Title: Chlorocebus sabaeus PTPRK Protein tyrosine phosphatase receptor type K [A0A0D9RV87]

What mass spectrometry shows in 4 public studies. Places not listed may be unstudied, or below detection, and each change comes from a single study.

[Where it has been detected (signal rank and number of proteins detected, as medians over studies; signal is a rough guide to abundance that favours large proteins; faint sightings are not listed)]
- Vero E6 cells; rank 1400 of 5100 (2 studies, 1100 to 1800)
- Vero E6 cells (Chlorocebus sabaeus with Severe acute respiratory syndrome coronavirus 2); rank 2300 of 4400 (3 studies, 1700 to 2900)
- COS-7 cells; rank 5100 of 7900 (1 study)